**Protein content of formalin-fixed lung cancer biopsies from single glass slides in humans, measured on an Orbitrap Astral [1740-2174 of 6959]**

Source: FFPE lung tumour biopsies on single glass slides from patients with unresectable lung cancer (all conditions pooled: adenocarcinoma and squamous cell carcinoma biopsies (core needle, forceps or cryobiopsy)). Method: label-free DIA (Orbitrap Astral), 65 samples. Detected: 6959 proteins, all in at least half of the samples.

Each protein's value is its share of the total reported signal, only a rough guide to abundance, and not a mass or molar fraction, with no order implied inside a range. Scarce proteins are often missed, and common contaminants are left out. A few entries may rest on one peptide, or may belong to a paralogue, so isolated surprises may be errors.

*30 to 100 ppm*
* ABRACL – Costars family protein ABRACL [Q9P1F3]
* ACAA1 – 3-ketoacyl-CoA thiolase, peroxisomal [P09110]
* ACAD9 – Complex I assembly factor ACAD9, mitochondrial [Q9H845]
* ACADSB – Short/branched chain specific acyl-CoA dehydrogenase, mitochondrial [P45954]
* ACSL3 – Fatty acid CoA ligase Acsl3 [O95573]
* ADD2 – Beta-adducin [P35612]
* AFG3L2 – Mitochondrial inner membrane m-AAA protease component AFG3L2 [Q9Y4W6]
* AGFG1 – Arf-GAP domain and FG repeat-containing protein 1 [P52594]
* AGK – Acylglycerol kinase, mitochondrial [Q53H12]
* AGT – Angiotensinogen [P01019]
* AHCYL1 – S-adenosylhomocysteine hydrolase-like protein 1 [O43865]
* ALAD – Delta-aminolevulinic acid dehydratase [P13716]
* ALDH16A1 – Aldehyde dehydrogenase family 16 member A1 [Q8IZ83]
* ALDH1L2 – Mitochondrial 10-formyltetrahydrofolate dehydrogenase [Q3SY69]
* ALDH4A1 – Delta-1-pyrroline-5-carboxylate dehydrogenase, mitochondrial [P30038]
* AMPD2 – AMP deaminase 2 [Q01433]
* ANPEP – Aminopeptidase N [P15144]
* ANXA8L1 – Annexin A8-like protein 1 [Q5VT79]
* AOC3 – Amine oxidase [copper-containing] 3 [Q16853]
* AP2A2 – AP-2 complex subunit alpha-2 [O94973]
* APOL2 – Apolipoprotein L2 [Q9BQE5]
* ARHGAP17 – Rho GTPase-activating protein 17 [Q68EM7]
* ARHGEF6 – Rho guanine nucleotide exchange factor 6 [Q15052]
* ARL1 – ADP-ribosylation factor-like protein 1 [P40616]
* ARPP19 – cAMP-regulated phosphoprotein 19 [P56211]
* ATP13A1 – Endoplasmic reticulum transmembrane helix translocase [Q9HD20]
* ATP2B3 – Plasma membrane calcium-transporting ATPase 3 [Q16720]
* ATP5F1E – ATP synthase F(1) complex subunit epsilon, mitochondrial [P56381]
* ATP6V0A1 – V-type proton ATPase 116 kDa subunit a 1 [Q93050]
* ATP6V1F – V-type proton ATPase subunit F [Q16864]
* BAG3 – BAG family molecular chaperone regulator 3 [O95817]
* BAG6 – Large proline-rich protein BAG6 [P46379]
* BPHL – Serine hydrolase BPHL [Q86WA6]
* BROX – BRO1 domain-containing protein BROX [Q5VW32]
* BTF3 – Transcription factor BTF3 [P20290]
* BZW2 – eIF5-mimic protein 1 [Q9Y6E2]
* C4BPB – C4b-binding protein beta chain [P20851]
* C8G – Complement component C8 gamma chain [P07360]
* CAMKK2 – Calcium/calmodulin-dependent protein kinase kinase 2 [Q96RR4]
* CAPS – Calcyphosin [Q13938]
* CAPZA2 – F-actin-capping protein subunit alpha-2 [P47755]
* CASC3 – Protein CASC3 [O15234]
* CASP3 – Caspase-3 [P42574]
* CBFB – Core-binding factor subunit beta [Q13951]
* CCDC134 – Coiled-coil domain-containing protein 134 [Q9H6E4]
* CCS – Copper chaperone for superoxide dismutase [O14618]
* CD163 – Scavenger receptor cysteine-rich type 1 protein M130 [Q86VB7]
* CD55 – Complement decay-accelerating factor [P08174]
* CDS2 – Phosphatidate cytidylyltransferase 2 [O95674]
* CERS2 – Ceramide synthase 2 [Q96G23]
* CFHR1 – Complement factor H-related protein 1 [Q03591]
* CHMP1A – Charged multivesicular body protein 1a [Q9HD42]
* CHMP1B – Charged multivesicular body protein 1b [Q7LBR1]
* CHMP6 – Charged multivesicular body protein 6 [Q96FZ7]
* CHTOP – Chromatin target of PRMT1 protein [Q9Y3Y2]
* CIAPIN1 – Anamorsin [Q6FI81]
* CISD2 – CDGSH iron-sulfur domain-containing protein 2 [Q8N5K1]
* CLPTM1 – Putative lipid scramblase CLPTM1 [O96005]
* CLUAP1 – Clusterin-associated protein 1 [Q96AJ1]
* COA3 – Cytochrome c oxidase assembly factor 3 homolog, mitochondrial [Q9Y2R0]
* COG8 – Conserved oligomeric Golgi complex subunit 8 [Q96MW5]
* COL21A1 – Collagen alpha-1(XXI) chain [Q96P44]
* COPS3 – COP9 signalosome complex subunit 3 [Q9UNS2]
* COPS5 – COP9 signalosome complex subunit 5 [Q92905]
* COPS6 – COP9 signalosome complex subunit 6 [Q7L5N1]
* COPZ2 – Coatomer subunit zeta-2 [Q9P299]
* COX7C – Cytochrome c oxidase subunit 7C, mitochondrial [P15954]
* CPA4 – Carboxypeptidase A4 [Q9UI42]
* CPSF7 – Cleavage and polyadenylation specificity factor subunit 7 [Q8N684]
* CPT2 – Carnitine O-palmitoyltransferase 2, mitochondrial [P23786]
* CPVL – Probable serine carboxypeptidase CPVL [Q9H3G5]
* CREB1 – Cyclic AMP-responsive element-binding protein 1 [P16220]
* CRYAB – Alpha-crystallin B chain [P02511]
* CSNK1A1 – Casein kinase I isoform alpha [P48729]
* CTBS – Di-N-acetylchitobiase [Q01459]
* CTNNB1 – Catenin beta-1 [P35222]
* CTSH – Pro-cathepsin H [P09668]
* CTSV – Cathepsin L2 [O60911]
* CUX1 – cut like homeobox 1
* CWC15 – Spliceosome-associated protein CWC15 homolog [Q9P013]
* CXCL12 – Stromal cell-derived factor 1 [P48061]
* CYB5B – Cytochrome b5 type B [O43169]
* CYBB – NADPH oxidase 2 [P04839]
* DAG1 – Dystroglycan 1 [Q14118]
* DAPK3 – Death-associated protein kinase 3 [O43293]
* DBT – Lipoamide acyltransferase component of branched-chain alpha-keto acid dehydrogenase complex, mitochondrial [P11182]
* DDAH1 – N(G),N(G)-dimethylarginine dimethylaminohydrolase 1 [O94760]
* DDI2 – Protein DDI1 homolog 2 [Q5TDH0]
* DDX59 – Probable ATP-dependent RNA helicase DDX59 [Q5T1V6]
* DENND4A – C-myc promoter-binding protein [Q7Z401]
* DGKA – Diacylglycerol kinase alpha [P23743]
* DHCR24 – Delta(24)-sterol reductase [Q15392]
* DHCR7 – 7-dehydrocholesterol reductase [Q9UBM7]
* DIAPH1 – Protein diaphanous homolog 1 [O60610]
* DMTN – Dematin [Q08495]
* DNAH7 – Dynein axonemal heavy chain 7 [Q8WXX0]
* DNAJB6 – DnaJ homolog subfamily B member 6 [O75190]
* DNAJC9 – DnaJ homolog subfamily C member 9 [Q8WXX5]
* DNPEP – Aspartyl aminopeptidase [Q9ULA0]
* DSC2 – Desmocollin-2 [Q02487]
* DUSP23 – Dual specificity protein phosphatase 23 [Q9BVJ7]
* DUT – Deoxyuridine 5'-triphosphate nucleotidohydrolase, mitochondrial [P33316]
* DYSF – Dysferlin [O75923]
* EBNA1BP2 – Probable rRNA-processing protein EBP2 [Q99848]
* EEF1E1 – Eukaryotic translation elongation factor 1 epsilon-1 [O43324]
* EIF1AX – Eukaryotic translation initiation factor 1A, X-chromosomal [P47813]
* EIF2AK2 – Interferon-induced, double-stranded RNA-activated protein kinase [P19525]
* EIF2B4 – Translation initiation factor eIF2B subunit delta [Q9UI10]
* EIF4G2 – Eukaryotic translation initiation factor 4 gamma 2 [P78344]
* ELMO1 – Engulfment and cell motility protein 1 [Q92556]
* ELOB – Elongin-B [Q15370]
* ELOC – Elongin-C [Q15369]
* ENDOD1 – Endonuclease domain-containing 1 protein [O94919]
* EPB41 – Protein 4.1 [P11171]
* EPB41L1 – Band 4.1-like protein 1 [Q9H4G0]
* EPB41L3 – Band 4.1-like protein 3 [Q9Y2J2]
* ERAP1 – Endoplasmic reticulum aminopeptidase 1 [Q9NZ08]
* ERGIC1 – Endoplasmic reticulum-Golgi intermediate compartment protein 1 [Q969X5]
* ERGIC3 – Endoplasmic reticulum-Golgi intermediate compartment protein 3 [Q9Y282]
* EXOSC3 – Exosome complex component RRP40 [Q9NQT5]
* F11R – Junctional adhesion molecule A [Q9Y624]
* FAHD2A – Oxaloacetate tautomerase FAHD2A, mitochondrial [Q96GK7]
* FEN1 – Flap endonuclease 1 [P39748]
* FMR1 – Fragile X messenger ribonucleoprotein 1 [Q06787]
* FN3KRP – Ketosamine-3-kinase [Q9HA64]
* FUNDC2 – FUN14 domain-containing protein 2 [Q9BWH2]
* GALNT12 – Polypeptide N-acetylgalactosaminyltransferase 12 [Q8IXK2]
* GALNT2 – Polypeptide N-acetylgalactosaminyltransferase 2 [Q10471]
* GBE1 – 1,4-alpha-glucan-branching enzyme [Q04446]
* GCDH – Glutaryl-CoA dehydrogenase, mitochondrial [Q92947]
* GCLM – Glutamate--cysteine ligase regulatory subunit [P48507]
* GFM1 – Elongation factor G, mitochondrial [Q96RP9]
* GGT5 – Glutathione hydrolase 5 proenzyme [P36269]
* GIMAP4 – GTPase IMAP family member 4 [Q9NUV9]
* GLA – Alpha-galactosidase A [P06280]
* GLB1 – Beta-galactosidase [P16278]
* GLOD4 – Glyoxalase domain-containing protein 4 [Q9HC38]
* GLRX5 – Glutaredoxin-related protein 5, mitochondrial [Q86SX6]
* GLUL – Glutamine synthetase [P15104]
* GNA11 – Guanine nucleotide-binding protein subunit alpha-11 [P29992]
* GNPDA1 – Glucosamine-6-phosphate deaminase 1 [P46926]
* GOLM1 – Golgi membrane protein 1 [Q8NBJ4]
* GOT1 – Aspartate aminotransferase, cytoplasmic [P17174]
* GPS1 – COP9 signalosome complex subunit 1 [Q13098]
* GPX4 – Phospholipid hydroperoxide glutathione peroxidase GPX4 [P36969]
* GRSF1 – G-rich sequence factor 1 [Q12849]
* GSTT1 – Glutathione S-transferase theta-1 [P30711]
* GUSB – Beta-glucuronidase [P08236]
* GYG1 – Glycogenin-1 [P46976]
* H2AC21 – Histone H2A type 2-B [Q8IUE6]
* HAGH – Hydroxyacylglutathione hydrolase, mitochondrial [Q16775]
* HCFC1 – Host cell factor 1 [P51610]
* HCK – Tyrosine-protein kinase HCK [P08631]
* HDGFL3 – Hepatoma-derived growth factor-related protein 3 [Q9Y3E1]
* HDHD5 – Haloacid dehalogenase-like hydrolase domain-containing 5 [Q9BXW7]
* HGS – Hepatocyte growth factor-regulated tyrosine kinase substrate [O14964]
* HIVEP3 – Transcription factor HIVEP3 [Q5T1R4]
* HLA-DPB1 – HLA class II histocompatibility antigen, DP beta 1 chain [P04440]
* HMGN3 – High mobility group nucleosome-binding domain-containing protein 3 [Q15651]
* HMGN4 – High mobility group nucleosome-binding domain-containing protein 4 [O00479]
* HMOX1 – Heme oxygenase 1 [P09601]
* HSDL2 – Hydroxysteroid dehydrogenase-like protein 2 [Q6YN16]
* HSPA2 – Heat shock-related 70 kDa protein 2 [P54652]
* IDE – Insulin-degrading enzyme [P14735]
* IDH3G – Isocitrate dehydrogenase [NAD] subunit gamma, mitochondrial [P51553]
* IFITM3 – Interferon-induced transmembrane protein 3 [Q01628]
* IGF2BP3 – Insulin-like growth factor 2 mRNA-binding protein 3 [O00425]
* IGKV1-33 – Immunoglobulin kappa variable 1-33 [P01594]
* IGKV4-1 – Immunoglobulin kappa variable 4-1 [P06312]
* IGLV3-10 – Immunoglobulin lambda variable 3-10 [A0A075B6K4]
* IGLV3-25 – Immunoglobulin lambda variable 3-25 [P01717]
* IK – Protein Red [Q13123]
* IMPA1 – Inositol monophosphatase 1 [P29218]
* ISOC1 – Isochorismatase domain-containing protein 1 [Q96CN7]
* KIF5C – Kinesin heavy chain isoform 5C [O60282]
* L2HGDH – L-2-hydroxyglutarate dehydrogenase, mitochondrial [Q9H9P8]
* LAMA3 – Laminin subunit alpha-3 [Q16787]
* LAMTOR1 – Ragulator complex protein LAMTOR1 [Q6IAA8]
* LARP1 – La-related protein 1 [Q6PKG0]
* LETM1 – Mitochondrial proton/calcium exchanger protein [O95202]
* LHPP – Phospholysine phosphohistidine inorganic pyrophosphate phosphatase [Q9H008]
* LPCAT2 – Lysophosphatidylcholine acyltransferase 2 [Q7L5N7]
* LRBA – Lipopolysaccharide-responsive and beige-like anchor protein [P50851]
* LRPAP1 – Alpha-2-macroglobulin receptor-associated protein [P30533]
* LRRC1 – Leucine-rich repeat-containing protein 1 [Q9BTT6]
* LRRC40 – Leucine-rich repeat-containing protein 40 [Q9H9A6]
* LSM4 – U6 snRNA-associated Sm-like protein LSm4 [Q9Y4Z0]
* LSR – Lipolysis-stimulated lipoprotein receptor [Q86X29]
* LSS – Lanosterol synthase [P48449]
* LYPLAL1 – Lysophospholipase-like protein 1 [Q5VWZ2]
* MAGOHB – Protein mago nashi homolog 2 [Q96A72]
* MAOB – Amine oxidase [flavin-containing] B [P27338]
* MAP1B – Microtubule-associated protein 1B [P46821]
* MAP2K2 – Dual specificity mitogen-activated protein kinase kinase 2 [P36507]
* MAPK14 – Mitogen-activated protein kinase 14 [Q16539]
* MAPRE2 – Microtubule-associated protein RP/EB family member 2 [Q15555]
* MARS1 – Methionine--tRNA ligase, cytoplasmic [P56192]
* MAT2B – Methionine adenosyltransferase 2 subunit beta [Q9NZL9]
* MAVS – Mitochondrial antiviral-signaling protein [Q7Z434]
* MBNL1 – Muscleblind-like protein 1 [Q9NR56]
* MCCC1 – Methylcrotonoyl-CoA carboxylase subunit alpha, mitochondrial [Q96RQ3]
* MCCC2 – Methylcrotonoyl-CoA carboxylase beta chain, mitochondrial [Q9HCC0]
* MCM2 – DNA replication licensing factor MCM2 [P49736]
* MFSD1 – Lysosomal dipeptide transporter MFSD1 [Q9H3U5]
* MGAT1 – Alpha-1,3-mannosyl-glycoprotein 2-beta-N-acetylglucosaminyltransferase [P26572]
* MGST1 – Microsomal glutathione S-transferase 1 [P10620]
* MMP14 – Matrix metalloproteinase-14 [P50281]
* MMRN2 – Multimerin-2 [Q9H8L6]
* MMUT – Methylmalonyl-CoA mutase, mitochondrial [P22033]
* MOB3A – MOB kinase activator 3A [Q96BX8]
* MRPL19 – Large ribosomal subunit protein bL19m [P49406]
* MRPL37 – Large ribosomal subunit protein mL37 [Q9BZE1]
* MRPL38 – Large ribosomal subunit protein mL38 [Q96DV4]
* MRPL43 – Large ribosomal subunit protein mL43 [Q8N983]
* MRPL50 – Large ribosomal subunit protein mL50 [Q8N5N7]
* MTAP – S-methyl-5'-thioadenosine phosphorylase [Q13126]
* MTREX – Exosome RNA helicase MTR4 [P42285]
* MXRA5 – Matrix-remodeling-associated protein 5 [Q9NR99]
* MYO1E – Unconventional myosin-Ie [Q12965]
* NAA50 – N-alpha-acetyltransferase 50 [Q9GZZ1]
* NAE1 – NEDD8-activating enzyme E1 regulatory subunit [Q13564]
* NCEH1 – Neutral cholesterol ester hydrolase 1 [Q6PIU2]
* NCF4 – Neutrophil cytosol factor 4 [Q15080]
* NCK1 – SH2/SH3 adapter protein NCK1 [P16333]
* NCSTN – Nicastrin [Q92542]
* NDUFA12 – NADH dehydrogenase [ubiquinone] 1 alpha subcomplex subunit 12 [Q9UI09]
* NDUFA13 – NADH dehydrogenase [ubiquinone] 1 alpha subcomplex subunit 13 [Q9P0J0]
* NDUFA3 – NADH dehydrogenase [ubiquinone] 1 alpha subcomplex subunit 3 [O95167]
* NDUFA8 – NADH dehydrogenase [ubiquinone] 1 alpha subcomplex subunit 8 [P51970]
* NDUFB2 – NADH dehydrogenase [ubiquinone] 1 beta subcomplex subunit 2, mitochondrial [O95178]
* NDUFB4 – NADH dehydrogenase [ubiquinone] 1 beta subcomplex subunit 4 [O95168]
* NDUFB6 – NADH dehydrogenase [ubiquinone] 1 beta subcomplex subunit 6 [O95139]
* NDUFB8 – NADH dehydrogenase [ubiquinone] 1 beta subcomplex subunit 8, mitochondrial [O95169]
* NDUFB9 – NADH dehydrogenase [ubiquinone] 1 beta subcomplex subunit 9 [Q9Y6M9]
* NDUFV3 – NADH dehydrogenase [ubiquinone] flavoprotein 3, mitochondrial [P56181]
* NEK9 – Serine/threonine-protein kinase Nek9 [Q8TD19]
* NES – Nestin [P48681]
* NFX1 – Transcriptional repressor NF-X1 [Q12986]
* NIBAN1 – Protein Niban 1 [Q9BZQ8]
* NIN – Ninein [Q8N4C6]
* NIT1 – Deaminated glutathione amidase [Q86X76]
* NMD3 – 60S ribosomal export protein NMD3 [Q96D46]
* NME3 – Nucleoside diphosphate kinase 3 [Q13232]
* NOLC1 – Nucleolar and coiled-body phosphoprotein 1 [Q14978]
* NOMO1 – BOS complex subunit NOMO1 [Q15155]
* NOP2 – 28S rRNA (cytosine(4447)-C(5))-methyltransferase [P46087]
* NOS1 – Nitric oxide synthase 1 [P29475]
* NUCB2 – Nucleobindin-2 [P80303]
* NUP107 – Nuclear pore complex protein Nup107 [P57740]
* NUP205 – Nuclear pore complex protein Nup205 [Q92621]
* NUP214 – Nuclear pore complex protein Nup214 [P35658]
* OAS3 – 2'-5'-oligoadenylate synthase 3 [Q9Y6K5]
* OPA3 – Optic atrophy 3 protein [Q9H6K4]
* ORM2 – Alpha-1-acid glycoprotein 2 [P19652]
* OSBP – Oxysterol-binding protein 1 [P22059]
* OTUB1 – Ubiquitin thioesterase OTUB1 [Q96FW1]
* PABPC4 – Polyadenylate-binding protein 4 [Q13310]
* PAK2 – Serine/threonine-protein kinase PAK 2 [Q13177]
* PAPSS2 – Bifunctional 3'-phosphoadenosine 5'-phosphosulfate synthase 2 [O95340]
* PAXX – Protein PAXX [Q9BUH6]
* PBXIP1 – Pre-B-cell leukemia transcription factor-interacting protein 1 [Q96AQ6]
* PCCB – Propionyl-CoA carboxylase beta chain, mitochondrial [P05166]
* PCOLCE – Procollagen C-endopeptidase enhancer 1 [Q15113]
* PDCD10 – Programmed cell death protein 10 [Q9BUL8]
* PDIA5 – Protein disulfide-isomerase A5 [Q14554]
* PDLIM2 – PDZ and LIM domain protein 2 [Q96JY6]
* PDS5B – Sister chromatid cohesion protein PDS5 homolog B [Q9NTI5]
* PDXK – Pyridoxal kinase [O00764]
* PFDN4 – Prefoldin subunit 4 [Q9NQP4]
* PFDN5 – Prefoldin subunit 5 [Q99471]
* PMPCA – Mitochondrial-processing peptidase subunit alpha [Q10713]
* PNPT1 – Polyribonucleotide nucleotidyltransferase 1, mitochondrial [Q8TCS8]
* POLDIP3 – Polymerase delta-interacting protein 3 [Q9BY77]
* PON2 – Serum paraoxonase/arylesterase 2 [Q15165]
* PPCS – Phosphopantothenate--cysteine ligase [Q9HAB8]
* PPIE – Peptidyl-prolyl cis-trans isomerase E [Q9UNP9]
* PPP1R12A – Protein phosphatase 1 regulatory subunit 12A [O14974]
* PPP1R2 – Protein phosphatase inhibitor 2 [P41236]
* PPP1R9B – Neurabin-2 [Q96SB3]
* PPP2R2A – Serine/threonine-protein phosphatase 2A 55 kDa regulatory subunit B alpha isoform [P63151]
* PPP4C – Serine/threonine-protein phosphatase 4 catalytic subunit [P60510]
* PPP6C – Serine/threonine-protein phosphatase 6 catalytic subunit [O00743]
* PREB – Guanine nucleotide-exchange factor SEC12 [Q9HCU5]
* PRKCD – Protein kinase C delta type [Q05655]
* PRPF3 – U4/U6 small nuclear ribonucleoprotein Prp3 [O43395]
* PRPF40A – Pre-mRNA-processing factor 40 homolog A [O75400]
* PRPH – Peripherin [P41219]
* PRRC1 – Protein PRRC1 [Q96M27]
* PSME3 – Proteasome activator complex subunit 3 [P61289]
* PTGES – Prostaglandin E synthase [O14684]
* PTGIS – Prostacyclin synthase [Q16647]
* PTGR1 – Prostaglandin reductase 1 [Q14914]
* PTK7 – Inactive tyrosine-protein kinase 7 [Q13308]
* PTPA – Serine/threonine-protein phosphatase 2A activator [Q15257]
* PTPN11 – Tyrosine-protein phosphatase non-receptor type 11 [Q06124]
* PTPN23 – Tyrosine-protein phosphatase non-receptor type 23 [Q9H3S7]
* PTRHD1 – Putative peptidyl-tRNA hydrolase PTRHD1 [Q6GMV3]
* PTTG1IP – Pituitary tumor-transforming gene 1 protein-interacting protein [P53801]
* PUM1 – Pumilio homolog 1 [Q14671]
* PURB – Transcriptional regulator protein Pur-beta [Q96QR8]
* PXDN – Peroxidasin homolog [Q92626]
* PYGL – Glycogen phosphorylase, liver form [P06737]
* QDPR – Dihydropteridine reductase [P09417]
* RAB3GAP2 – Rab3 GTPase-activating protein non-catalytic subunit [Q9H2M9]
* RAD21 – Double-strand-break repair protein rad21 homolog [O60216]
* RAD50 – DNA repair protein RAD50 [Q92878]
* RALB – Ras-related protein Ral-B [P11234]
* RANGAP1 – Ran GTPase-activating protein 1 [P46060]
* RBBP7 – Histone-binding protein RBBP7 [Q16576]
* RBM17 – Splicing factor 45 [Q96I25]
* RBM25 – RNA-binding protein 25 [P49756]
* RBM39 – RNA-binding protein 39 [Q14498]
* RBMXL1 – RNA binding motif protein, X-linked-like-1 [Q96E39]
* RCN2 – Reticulocalbin-2 [Q14257]
* RER1 – Protein RER1 [O15258]
* RETREG3 – Reticulophagy regulator 3 [Q86VR2]
* RFLNB – Refilin-B [Q8N5W9]
* RMDN1 – Regulator of microtubule dynamics protein 1 [Q96DB5]
* RNASET2 – Ribonuclease T2 [O00584]
* RO60 – RNA-binding protein RO60 [P10155]
* RP2 – Protein XRP2 [O75695]
* RPA1 – Replication protein A 70 kDa DNA-binding subunit [P27694]
* RPA2 – Replication protein A 32 kDa subunit [P15927]
* RPL32 – Large ribosomal subunit protein eL32 [P62910]
* RPL37A – Large ribosomal subunit protein eL43 [P61513]
* RPRD1B – Regulation of nuclear pre-mRNA domain-containing protein 1B [Q9NQG5]
* RRS1 – Ribosome biogenesis regulatory protein homolog [Q15050]
* RTCA – RNA 3'-terminal phosphate cyclase [O00442]
* RTEL1 – Regulator of telomere elongation helicase 1 [Q9NZ71]
* SAE1 – SUMO-activating enzyme subunit 1 [Q9UBE0]
* SAFB2 – Scaffold attachment factor B2 [Q14151]
* SART3 – Spliceosome associated factor 3, U4/U6 recycling protein [Q15020]
* SCRIB – scribble planar cell polarity protein
* SEC13 – Protein SEC13 homolog [P55735]
* SEC23IP – SEC23-interacting protein [Q9Y6Y8]
* SEC63 – Translocation protein SEC63 homolog [Q9UGP8]
* SEL1L – Protein sel-1 homolog 1 [Q9UBV2]
* SELENOI – Ethanolaminephosphotransferase 1 [Q9C0D9]
* SEMA4C – Semaphorin-4C [Q9C0C4]
* SEPHS1 – Selenide, water dikinase 1 [P49903]
* SEPTIN8 – Septin-8 [Q92599]
* SERF2 – Small EDRK-rich factor 2 [P84101]
* SERPINA10 – Protein Z-dependent protease inhibitor [Q9UK55]
* SF3B5 – Splicing factor 3B subunit 5 [Q9BWJ5]
* SFTPA2 – Pulmonary surfactant-associated protein A2 [Q8IWL1]
* SHPRH – E3 ubiquitin-protein ligase SHPRH [Q149N8]
* SLC1A5 – Neutral amino acid transporter B(0) [Q15758]
* SLC25A12 – Electrogenic aspartate/glutamate antiporter SLC25A12, mitochondrial [O75746]
* SLC25A20 – Mitochondrial carnitine/acylcarnitine carrier protein [O43772]
* SLC39A7 – Zinc transporter SLC39A7 [Q92504]
* SLC7A5 – Large neutral amino acids transporter small subunit 1 [Q01650]
* SLFN5 – Schlafen family member 5 [Q08AF3]
* SLK – STE20-like serine/threonine-protein kinase [Q9H2G2]
* SLTM – SAFB-like transcription modulator [Q9NWH9]
* SMARCA4 – SWI/SNF-related matrix-associated actin-dependent regulator of chromatin subfamily A member 4 [P51532]
* SMARCC2 – SWI/SNF complex subunit SMARCC2 [Q8TAQ2]
* SMARCD2 – SWI/SNF-related matrix-associated actin-dependent regulator of chromatin subfamily D member 2 [Q92925]
* SMC3 – Structural maintenance of chromosomes protein 3 [Q9UQE7]
* SMS – Spermine synthase [P52788]
* SNAP29 – Synaptosomal-associated protein 29 [O95721]
* SNTB2 – Beta-2-syntrophin [Q13425]
* SNW1 – SNW domain-containing protein 1 [Q13573]
* SNX1 – Sorting nexin-1 [Q13596]
* SNX27 – Sorting nexin-27 [Q96L92]
* SNX9 – Sorting nexin-9 [Q9Y5X1]
* SON – Protein SON [P18583]
* SPTBN4 – Spectrin beta chain, non-erythrocytic 4 [Q9H254]
* SQSTM1 – Sequestosome-1 [Q13501]
* SRRM1 – Serine/arginine repetitive matrix protein 1 [Q8IYB3]
* STAT3 – Signal transducer and activator of transcription 3 [P40763]
* STAU1 – Double-stranded RNA-binding protein Staufen homolog 1 [O95793]
* STK24 – Serine/threonine-protein kinase 24 [Q9Y6E0]
* STRAP – Serine-threonine kinase receptor-associated protein [Q9Y3F4]
* STX12 – Syntaxin-12 [Q86Y82]
* STX4 – Syntaxin-4 [Q12846]
* SUCLA2 – Succinate--CoA ligase [ADP-forming] subunit beta, mitochondrial [Q9P2R7]
* SUMF2 – Inactive C-alpha-formylglycine-generating enzyme 2 [Q8NBJ7]
* SUPT5H – Transcription elongation factor SPT5 [O00267]
* SYNE1 – Nesprin-1 [Q8NF91]
* TAX1BP3 – Tax1-binding protein 3 [O14907]
* TCEA1 – Transcription elongation factor A protein 1 [P23193]
* TCERG1 – Transcription elongation regulator 1 [O14776]
* TCOF1 – Treacle protein [Q13428]
* TEX261 – Protein TEX261 [Q6UWH6]
* TGFB1 – Transforming growth factor beta-1 proprotein [P01137]
* THEM6 – Protein THEM6 [Q8WUY1]
* TIA1 – Cytotoxic granule associated RNA binding protein TIA1 [P31483]
* TIAL1 – Nucleolysin TIAR [Q01085]
* TIMM13 – Mitochondrial import inner membrane translocase subunit Tim13 [Q9Y5L4]
* TIMM44 – Mitochondrial import inner membrane translocase subunit TIM44 [O43615]
* TINAGL1 – Tubulointerstitial nephritis antigen-like [Q9GZM7]
* TJP1 – Tight junction protein 1 [Q07157]
* TKTL1 – Transketolase-like protein 1 [P51854]
* TMCO1 – Calcium load-activated calcium channel [Q9UM00]
* TMEM11 – Transmembrane protein 11, mitochondrial [P17152]
* TMEM119 – Transmembrane protein 119 [Q4V9L6]
* TMEM126A – Transmembrane protein 126A [Q9H061]
* TMEM258 – Dolichyl-diphosphooligosaccharide--protein glycosyltransferase subunit TMEM258 [P61165]
* TMEM33 – Transmembrane protein 33 [P57088]
* TMEM97 – Sigma intracellular receptor 2 [Q5BJF2]
* TMOD3 – Tropomodulin-3 [Q9NYL9]
* TMUB1 – Transmembrane and ubiquitin-like domain-containing protein 1 [Q9BVT8]
* TNS3 – Tensin-3 [Q68CZ2]
* TOLLIP – Toll-interacting protein [Q9H0E2]
* TOMM6 – Mitochondrial import receptor subunit TOM6 homolog [Q96B49]
* TP53BP1 – TP53-binding protein 1 [Q12888]
* TP53I3 – Quinone oxidoreductase PIG3 [Q53FA7]
* TPP2 – Tripeptidyl-peptidase 2 [P29144]
* TRAPPC3 – Trafficking protein particle complex subunit 3 [O43617]
* TSFM – Elongation factor Ts, mitochondrial [P43897]
* TSG101 – Tumor susceptibility gene 101 protein [Q99816]
* TTLL12 – Tubulin--tyrosine ligase-like protein 12 [Q14166]
* TUBG1 – Tubulin gamma-1 chain [P23258]
* TWF2 – Twinfilin-2 [Q6IBS0]
* TXLNA – Alpha-taxilin [P40222]
* U2SURP – U2 snRNP-associated SURP motif-containing protein [O15042]
* UBE2V1 – Ubiquitin-conjugating enzyme E2 variant 1 [Q13404]
* UBE2V2 – Ubiquitin-conjugating enzyme E2 variant 2 [Q15819]
* UBR4 – E3 ubiquitin-protein ligase UBR4 [Q5T4S7]
* UBXN1 – UBX domain-containing protein 1 [Q04323]
* UMPS – Uridine 5'-monophosphate synthase [P11172]
* USP10 – Ubiquitin carboxyl-terminal hydrolase 10 [Q14694]
* UTRN – Utrophin [P46939]
* VAC14 – Protein VAC14 homolog [Q08AM6]
* VPS25 – Vacuolar protein-sorting-associated protein 25 [Q9BRG1]
* VPS4B – Vacuolar protein sorting-associated protein 4B [O75351]
* WASL – Actin nucleation-promoting factor WASL [O00401]
* WDR18 – WD repeat-containing protein 18 [Q9BV38]
* WDR77 – Methylosome protein WDR77 [Q9BQA1]
* WNT7B – Protein Wnt-7b [P56706]
* XPO7 – Exportin-7 [Q9UIA9]
* YTHDF2 – YTH domain-containing family protein 2 [Q9Y5A9]
* ZC3H11A – Zinc finger CCCH domain-containing protein 11A [O75152]
* ZC3H15 – Zinc finger CCCH domain-containing protein 15 [Q8WU90]
* ZNF638 – Zinc finger protein 638 [Q14966]